Proteins in serum-free conditioned medium of mouse embryonic fibroblasts (rows 1–172 of 1032)

Mouse embryonic fibroblasts were grown to confluence, washed and kept for 24 hours in serum-free medium, and the conditioned medium was then collected. This sample was processed by filter-aided digestion without added heparin. It serves as the untreated control in a test of whether heparin, which the workflow uses to release shed proteins held by heparan sulfate proteoglycans, interferes with sample preparation. ADAM17 is a cell-surface metalloproteinase that cuts and releases the ectodomains of many transmembrane proteins.

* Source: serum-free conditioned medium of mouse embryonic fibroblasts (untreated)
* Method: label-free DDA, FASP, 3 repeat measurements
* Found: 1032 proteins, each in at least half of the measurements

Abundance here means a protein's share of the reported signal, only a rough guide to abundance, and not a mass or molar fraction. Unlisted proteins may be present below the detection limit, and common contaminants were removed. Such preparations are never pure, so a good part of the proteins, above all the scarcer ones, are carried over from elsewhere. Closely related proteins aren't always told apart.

| rank | symbol | accession | protein | amount (%) | usual location |
| --- | --- | --- | --- | --- | --- |
| 1 | Fn1 | P11276 | Fibronectin | 3.2 | secreted and extracellular space |
| 2 | Fstl1 | Q62356 | Follistatin-related protein 1 | 3.2 | secreted |
| 3 | Hsp90ab1 | P11499 | Heat shock protein HSP 90-beta | 2.6 | cytoplasm and melanosome |
| 4 | Lgals1 | P16045 | Galectin-1 | 2.4 | secreted and extracellular space |
| 5 | Ppia | P17742 | Peptidyl-prolyl cis-trans isomerase A | 2.1 | cytoplasm and secreted |
| 6 | Pcolce | Q61398 | Procollagen C-endopeptidase enhancer 1 | 2 | secreted |
| 7 | Ncl | P09405 | Nucleolin | 1.7 | nucleus and nucleolus |
| 8 | Ywhag | P61982 | 14-3-3 protein gamma | 1.2 | cytoplasm and cytosol |
| 9 | Hist1h2bp/H2bc12/H2bc4/… | Q8CGP2 | Histone H2B type 1-P | 1.1 | nucleus and chromosome |
| 10 | Pkm | P52480 | Pyruvate kinase PKM | 1.1 | cytoplasm and nucleus |
| 11 | Eno1 | P17182 | Alpha-enolase | 1.1 | cytoplasm and cell membrane |
| 12 | Eef2 | P58252 | Elongation factor 2 | 1 | cytoplasm and nucleus |
| 13 | Ldha | P06151 | L-lactate dehydrogenase A chain | 0.92 | cytoplasm |
| 14 | Prdx1 | P35700 | Peroxiredoxin-1 | 0.9 | cytoplasm |
| 15 | Col1a2 | Q01149 | Collagen alpha-2(I) chain | 0.84 | secreted and extracellular space |
| 16 | Sod1 | P08228 | Superoxide dismutase [Cu-Zn] | 0.82 | cytoplasm and nucleus |
| 17 | Cfl1 | P18760 | Cofilin-1 | 0.81 | nucleus and cytoplasm |
| 18 | Msn | P26041 | Moesin | 0.81 | cell membrane and cytoplasm |
| 19 | Hsp90aa1 | P07901 | Heat shock protein HSP 90-alpha | 0.78 | nucleus and cytoplasm |
| 20 | Nme2 | Q01768 | Nucleoside diphosphate kinase B | 0.76 | cytoplasm and cell projection |
| 21 | Hspa8 | P63017 | Heat shock cognate 71 kDa protein | 0.75 | cytoplasm and melanosome |
| 22 | Actn4 | P57780 | Alpha-actinin-4 | 0.74 | nucleus and cytoplasm |
| 23 | Pfn1 | P62962 | Profilin-1 | 0.73 | cytoplasm and cytoskeleton |
| 24 | Hist2h2aa1/Hist1h2ao/Hist1h2an/… | Q6GSS7 | Histone H2A type 2-A | 0.69 | nucleus and chromosome |
| 25 | Prdx4 | O08807 | Peroxiredoxin-4 | 0.66 | cytoplasm and endoplasmic reticulum |
| 26 | Pgk1 | P09411 | Phosphoglycerate kinase 1 | 0.66 | cytoplasm and cytosol |
| 27 | Col1a1 | P11087 | Collagen alpha-1(I) chain | 0.64 | secreted and extracellular space |
| 28 | Pgam1 | Q9DBJ1 | Phosphoglycerate mutase 1 | 0.6 |  |
| 29 | S100a6 | P14069 | Protein S100-A6 | 0.59 | nucleus and cytoplasm |
| 30 | Txn | P10639 | Thioredoxin | 0.57 | nucleus and cytoplasm |
| 31 | Cst3 | P21460 | Cystatin-C | 0.57 | secreted |
| 32 | Tpi1 | P17751 | Triosephosphate isomerase | 0.56 | cytoplasm |
| 33 | H4c1 | P62806 | Histone H4 | 0.55 | nucleus and chromosome |
| 34 | Mif | P34884 | Macrophage migration inhibitory factor | 0.53 | secreted and cytoplasm |
| 35 | Npm1 | Q61937 | Nucleophosmin | 0.52 | nucleus and nucleolus |
| 36 | Hmgb2 | P30681 | High mobility group protein B2 | 0.52 | nucleus and chromosome |
| 37 | Set | Q9EQU5 | Protein SET | 0.49 | cytoplasm and cytosol |
| 38 | Tkt | P40142 | Transketolase | 0.49 |  |
| 39 | Sparc | P07214 | SPARC | 0.49 | secreted and extracellular space |
| 40 | Bgn | P28653 | Biglycan | 0.47 | secreted and extracellular space |
| 41 | Ywhae | P62259 | 14-3-3 protein epsilon | 0.47 | nucleus and cytoplasm |
| 42 | Ppib | P24369 | Peptidyl-prolyl cis-trans isomerase B | 0.45 | endoplasmic reticulum and melanosome |
| 43 | Pnp | P23492 | Purine nucleoside phosphorylase | 0.44 | cytoplasm |
| 44 | Cpe | Q00493 | Carboxypeptidase E | 0.44 | cytoplasmic vesicle and secretory vesicle |
| 45 | Eef1a1 | P10126 | Elongation factor 1-alpha 1 | 0.43 | cytoplasm and nucleus |
| 46 | Psat1 | Q99K85 | Phosphoserine aminotransferase | 0.42 |  |
| 47 | Psma1 | Q9R1P4 | Proteasome subunit alpha type-1 | 0.42 | cytoplasm and nucleus |
| 48 | S100a4 | P07091 | Protein S100-A4 | 0.42 | secreted and nucleus |
| 49 | Hspg2 | Q05793 | Basement membrane-specific heparan sulfate proteoglycan core protein | 0.41 | secreted and extracellular space |
| 50 | Aldoa | P05064 | Fructose-bisphosphate aldolase A | 0.41 | cytoplasm and myofibril |
| 51 | Nid1 | P10493 | Nidogen-1 | 0.4 | secreted and extracellular space |
| 52 | Msln | Q61468 | Mesothelin | 0.39 | cell membrane and Golgi |
| 53 | Qsox1 | Q8BND5 | Sulfhydryl oxidase 1 | 0.37 | Golgi and secreted |
| 54 | Nutf2 | P61971 | Nuclear transport factor 2 | 0.37 | cytoplasm and cytosol |
| 55 | Tpt1 | P63028 | Translationally-controlled tumor protein | 0.37 | cytoplasm |
| 56 | Ctsb | P10605 | Cathepsin B | 0.37 | lysosome and melanosome |
| 57 | S100a11 | P50543 | Protein S100-A11 | 0.37 | cytoplasm and nucleus |
| 58 | Tpm4 | Q6IRU2 | Tropomyosin alpha-4 chain | 0.36 | cytoplasm and cytoskeleton |
| 59 | Eef1g | Q9D8N0 | Elongation factor 1-gamma | 0.36 |  |
| 60 | Nucb1 | Q02819 | Nucleobindin-1 | 0.35 | Golgi and cytoplasm |
| 61 | Pebp1 | P70296 | Phosphatidylethanolamine-binding protein 1 | 0.35 | cytoplasm |
| 62 | Ywhaz | P63101 | 14-3-3 protein zeta/delta | 0.35 | cytoplasm and melanosome |
| 63 | Glo1 | Q9CPU0 | Lactoylglutathione lyase | 0.34 |  |
| 64 | Lmna | P48678 | Prelamin-A/C | 0.34 | nucleus and nucleoplasm |
| 65 | Ptma | P26350 | Prothymosin alpha | 0.33 | nucleus |
| 66 | Ppic | P30412 | Peptidyl-prolyl cis-trans isomerase C | 0.32 | cytoplasm |
| 67 | Fbln2 | P37889 | Fibulin-2 | 0.31 | secreted and extracellular space |
| 68 | Efemp1 | Q8BPB5 | EGF-containing fibulin-like extracellular matrix protein 1 | 0.31 | secreted and extracellular space |
| 69 | Timp1 | P12032 | Metalloproteinase inhibitor 1 | 0.31 | secreted |
| 70 | Actn1 | Q7TPR4 | Alpha-actinin-1 | 0.3 | cytoplasm and cytoskeleton |
| 71 | Hmgb1 | P63158 | High mobility group protein B1 | 0.3 | nucleus and cytoplasm |
| 72 | Pcna | P17918 | Proliferating cell nuclear antigen | 0.29 | nucleus |
| 73 | Hnrnpab | Q99020 | Heterogeneous nuclear ribonucleoprotein A/B | 0.28 | nucleus and cytoplasm |
| 74 | Ube2n | P61089 | Ubiquitin-conjugating enzyme E2 N | 0.28 | nucleus and cytoplasm |
| 75 | Spp1 | P10923 | Osteopontin | 0.28 | secreted |
| 76 | Gdi2 | Q61598 | Rab GDP dissociation inhibitor beta | 0.28 | cytoplasm and membrane |
| 77 | Vcp | Q01853 | Transitional endoplasmic reticulum ATPase | 0.27 | cytoplasm and cytosol |
| 78 | Mdh2 | P08249 | Malate dehydrogenase, mitochondrial | 0.27 | mitochondrion |
| 79 | Csf1 | P07141 | Macrophage colony-stimulating factor 1 | 0.27 | cell membrane and secreted |
| 80 | B2m | P01887 | Beta-2-microglobulin | 0.26 | secreted |
| 81 | Arhgdia | Q99PT1 | Rho GDP-dissociation inhibitor 1 | 0.26 | cytoplasm |
| 82 | Col4a2 | P08122 | Collagen alpha-2(IV) chain | 0.26 | secreted and extracellular space |
| 83 | Gpi | P06745 | Glucose-6-phosphate isomerase | 0.25 | cytoplasm and secreted |
| 84 | Ccl2 | P10148 | C-C motif chemokine 2 | 0.25 | secreted |
| 85 | Gapdh | P16858 | Glyceraldehyde-3-phosphate dehydrogenase | 0.24 | cytoplasm and cytosol |
| 86 | Psap | Q61207 | Prosaposin | 0.24 | secreted and lysosome |
| 87 | Ogn | Q62000 | Mimecan | 0.24 | secreted and extracellular space |
| 88 | Cd44 | P15379 | CD44 antigen | 0.23 | cell membrane and cell projection |
| 89 | Ecm1 | Q61508 | Extracellular matrix protein 1 | 0.23 | secreted and extracellular space |
| 90 | Clstn1 | Q9EPL2 | Calsyntenin-1 | 0.23 | postsynaptic cell membrane and endoplasmic reticulum |
| 91 | Psma5 | Q9Z2U1 | Proteasome subunit alpha type-5 | 0.23 | cytoplasm and nucleus |
| 92 | Ddx39b/Ddx39a | Q9Z1N5 | Spliceosome RNA helicase Ddx39b | 0.23 | nucleus and cytoplasm |
| 93 | Col6a1 | Q04857 | Collagen alpha-1(VI) chain | 0.22 | secreted and extracellular space |
| 94 | Ptbp1 | P17225 | Polypyrimidine tract-binding protein 1 | 0.22 | nucleus |
| 95 | Prdx6 | O08709 | Peroxiredoxin-6 | 0.22 | cytoplasm and lysosome |
| 96 | Kpnb1 | P70168 | Importin subunit beta-1 | 0.22 | cytoplasm and nucleus |
| 97 | Rpl12 | P35979 | Large ribosomal subunit protein uL11 | 0.22 | cytoplasm |
| 98 | Txnrd1 | Q9JMH6 | Thioredoxin reductase 1, cytoplasmic | 0.21 | cytoplasm |
| 99 | Ranbp1 | P34022 | Ran-specific GTPase-activating protein | 0.21 |  |
| 100 | Hspa4 | Q61316 | Heat shock 70 kDa protein 4 | 0.21 | cytoplasm |
| 101 | St13 | Q99L47 | Hsc70-interacting protein | 0.21 | cytoplasm |
| 102 | Rbbp4 | Q60972 | Histone-binding protein RBBP4 | 0.21 | nucleus and chromosome |
| 103 | Hnrnpa1 | P49312 | Heterogeneous nuclear ribonucleoprotein A1 | 0.2 | nucleus and cytoplasm |
| 104 | Lgals3 | P16110 | Galectin-3 | 0.2 | cytoplasm and nucleus |
| 105 | Dag1 | Q62165 | Dystroglycan 1 | 0.2 | secreted and extracellular space |
| 106 | Pa2g4 | P50580 | Proliferation-associated protein 2G4 | 0.2 | cytoplasm and nucleus |
| 107 | Eif5a/Eif5a2 | P63242 | Eukaryotic translation initiation factor 5A-1 | 0.2 | cytoplasm and nucleus |
| 108 | Hdgf | P51859 | Hepatoma-derived growth factor | 0.2 | nucleus and cytoplasm |
| 109 | Flnb | Q80X90 | Filamin-B | 0.2 | cytoplasm and cell cortex |
| 110 | Psma6 | Q9QUM9 | Proteasome subunit alpha type-6 | 0.19 | cytoplasm and nucleus |
| 111 | Vcl | Q64727 | Vinculin | 0.19 | cell membrane and cell junction |
| 112 | P4hb | P09103 | Protein disulfide-isomerase | 0.18 | endoplasmic reticulum and melanosome |
| 113 | Pdia3 | P27773 | Protein disulfide-isomerase A3 | 0.18 | endoplasmic reticulum and melanosome |
| 114 | Pxdn | Q3UQ28 | Peroxidasin homolog | 0.18 | secreted and extracellular space |
| 115 | Col5a2 | Q3U962 | Collagen alpha-2(V) chain | 0.18 | secreted and extracellular space |
| 116 | Acta1/Actc1/Actg2/… | P68134 | Actin, alpha skeletal muscle | 0.18 | cytoplasm and cytoskeleton |
| 117 | Pltp | P55065 | Phospholipid transfer protein | 0.18 | secreted and nucleus |
| 118 | Calm3/Calm2/Calm1 | P0DP28 | Calmodulin-3 | 0.17 | cytoplasm and cytoskeleton |
| 119 | Anxa2 | P07356 | Annexin A2 | 0.17 | secreted and extracellular space |
| 120 | Nap1l1 | P28656 | Nucleosome assembly protein 1-like 1 | 0.17 | nucleus and cytoplasm |
| 121 | Hnrnpd | Q60668 | Heterogeneous nuclear ribonucleoprotein D0 | 0.17 | nucleus and cytoplasm |
| 122 | Calr | P14211 | Calreticulin | 0.17 | endoplasmic reticulum and cytoplasm |
| 123 | Psma4 | Q9R1P0 | Proteasome subunit alpha type-4 | 0.16 | cytoplasm and nucleus |
| 124 | Ppid | Q9CR16 | Peptidyl-prolyl cis-trans isomerase D | 0.16 | cytoplasm and nucleus |
| 125 | Tubb4b/Tubb4a | P68372 | Tubulin beta-4B chain | 0.16 | cytoplasm and cytoskeleton |
| 126 | Tuba1b/Tuba4a | P05213 | Tubulin alpha-1B chain | 0.16 | cytoplasm and cytoskeleton |
| 127 | Got1 | P05201 | Aspartate aminotransferase, cytoplasmic | 0.16 | cytoplasm |
| 128 | Flna | Q8BTM8 | Filamin-A | 0.15 | cytoplasm and cell cortex |
| 129 | Cycs | P62897 | Cytochrome c, somatic | 0.15 | mitochondrion |
| 130 | Etf1 | Q8BWY3 | Eukaryotic peptide chain release factor subunit 1 | 0.15 | cytoplasm |
| 131 | Anxa5 | P48036 | Annexin A5 | 0.15 |  |
| 132 | Fscn1 | Q61553 | Fascin | 0.15 | cytoplasm and cytosol |
| 133 | Psma7 | Q9Z2U0 | Proteasome subunit alpha type-7 | 0.15 | cytoplasm and nucleus |
| 134 | Psmb2 | Q9R1P3 | Proteasome subunit beta type-2 | 0.15 | cytoplasm and nucleus |
| 135 | Psmb6 | Q60692 | Proteasome subunit beta type-6 | 0.14 | cytoplasm and nucleus |
| 136 | Snrpd3 | P62320 | Small nuclear ribonucleoprotein Sm D3 | 0.14 | cytoplasm and cytosol |
| 137 | Septin7 | O55131 | Septin-7 | 0.14 | cytoplasm and chromosome |
| 138 | Rbmxl1/Rbmx | Q91VM5 | RNA binding motif protein, X-linked-like-1 | 0.14 | nucleus |
| 139 | Cstb | Q62426 | Cystatin-B | 0.14 | cytoplasm |
| 140 | Prdx2 | Q61171 | Peroxiredoxin-2 | 0.14 | cytoplasm |
| 141 | Sumo1 | P63166 | Small ubiquitin-related modifier 1 | 0.14 | nucleus and cytoplasm |
| 142 | Rplp1 | P47955 | Large ribosomal subunit protein P1 | 0.14 |  |
| 143 | Rplp2 | P99027 | Large ribosomal subunit protein P2 | 0.14 |  |
| 144 | Ctsl | P06797 | Procathepsin L | 0.13 | lysosome and apical cell membrane |
| 145 | Serpinh1 | P19324 | Serpin H1 | 0.13 | endoplasmic reticulum |
| 146 | Aebp1 | Q640N1 | Adipocyte enhancer-binding protein 1 | 0.13 | secreted and cytoplasm |
| 147 | Psph | Q99LS3 | Phosphoserine phosphatase | 0.13 | cytoplasm and cytosol |
| 148 | Hsp90b1 | P08113 | Endoplasmin | 0.13 | endoplasmic reticulum and sarcoplasmic reticulum lumen |
| 149 | Got2 | P05202 | Aspartate aminotransferase, mitochondrial | 0.13 | mitochondrion and cell membrane |
| 150 | Wdr1 | O88342 | WD repeat-containing protein 1 | 0.13 | cytoplasm and cytoskeleton |
| 151 | Flnc | Q8VHX6 | Filamin-C | 0.13 | cytoplasm and membrane |
| 152 | Dbi | P31786 | Acyl-CoA-binding protein | 0.13 | endoplasmic reticulum and Golgi |
| 153 | Mdh1 | P14152 | Malate dehydrogenase, cytoplasmic | 0.13 | cytoplasm and cytosol |
| 154 | Psma3 | O70435 | Proteasome subunit alpha type-3 | 0.13 | cytoplasm and nucleus |
| 155 | Hnrnpc | Q9Z204 | Heterogeneous nuclear ribonucleoproteins C1/C2 | 0.13 | nucleus |
| 156 | Tagln2 | Q9WVA4 | Transgelin-2 | 0.13 |  |
| 157 | Phgdh | Q61753 | D-3-phosphoglycerate dehydrogenase | 0.12 |  |
| 158 | Septin2 | P42208 | Septin-2 | 0.12 | cytoplasm and cytoskeleton |
| 159 | Col6a2 | Q02788 | Collagen alpha-2(VI) chain | 0.12 | secreted and extracellular space |
| 160 | Col4a1 | P02463 | Collagen alpha-1(IV) chain | 0.12 | secreted and extracellular space |
| 161 | U2af2 | P26369 | Splicing factor U2AF 65 kDa subunit | 0.12 | nucleus |
| 162 | Cnbp | P53996 | CCHC-type zinc finger nucleic acid binding protein | 0.12 | nucleus and cytoplasm |
| 163 | Snrpd2 | P62317 | Small nuclear ribonucleoprotein Sm D2 | 0.12 | cytoplasm and cytosol |
| 164 | Cct7 | P80313 | T-complex protein 1 subunit eta | 0.12 | cytoplasm |
| 165 | Rack1 | P68040 | Small ribosomal subunit protein RACK1 | 0.12 | cell membrane and cytoplasm |
| 166 | H1-2 | P15864 | Histone H1.2 | 0.12 | nucleus and chromosome |
| 167 | Pgls | Q9CQ60 | 6-phosphogluconolactonase | 0.12 | cytoplasm |
| 168 | Psmb1 | O09061 | Proteasome subunit beta type-1 | 0.11 | cytoplasm and nucleus |
| 169 | Hars1 | Q61035 | Histidine--tRNA ligase, cytoplasmic | 0.11 | cytoplasm |
| 170 | Pdcd6ip | Q9WU78 | Programmed cell death 6-interacting protein | 0.11 | cytoplasm and cytosol |
| 171 | Snrpa | Q62189 | U1 small nuclear ribonucleoprotein A | 0.11 | nucleus |
| 172 | Serpinb6 | Q60854 | Serpin B6 | 0.11 | cytoplasm |

Secreted and extracellular matrix proteins typical of fibroblasts rank high, including fibronectin, follistatin-related protein 1, procollagen C-endopeptidase enhancer, type I collagen chains, SPARC, biglycan, perlecan and nidogen-1. Abundant cytosolic and nuclear proteins such as HSP90, glycolytic enzymes, nucleolin and histones also appear near the top. These most likely come from cells that lysed or died during the serum-free incubation rather than from active secretion. The three replicates are technical: aliquots of a single batch of conditioned medium, not independent cultures.